## Cavia porcellus GDI1, Rab GDP dissociation inhibitor

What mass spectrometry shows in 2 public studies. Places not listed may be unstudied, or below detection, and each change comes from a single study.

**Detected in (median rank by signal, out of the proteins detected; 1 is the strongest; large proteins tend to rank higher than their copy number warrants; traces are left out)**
* retina [rank 130 of 6600 (1 study)]
* cochlea [rank 170 of 1300 (1 study)]
* choroid [rank 780 of 6700 (1 study)]
* sclera [rank 920 of 6100 (1 study)]